== Protein PAT1 homolog 1 (patl1) in Danio rerio ==

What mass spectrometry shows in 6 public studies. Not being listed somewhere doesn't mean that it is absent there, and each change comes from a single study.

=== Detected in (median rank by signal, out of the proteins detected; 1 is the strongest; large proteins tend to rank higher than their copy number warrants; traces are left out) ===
• PAC2 cells | #3000 of 6400 (1 study)
• larval trunk | #3100 of 6800 (1 study)
• liver | #2800 of 5200 (1 study)
• embryo | #3200 of 5700 (2 studies, 2100 to 4300)
• atrium | #3400 of 5300 (1 study)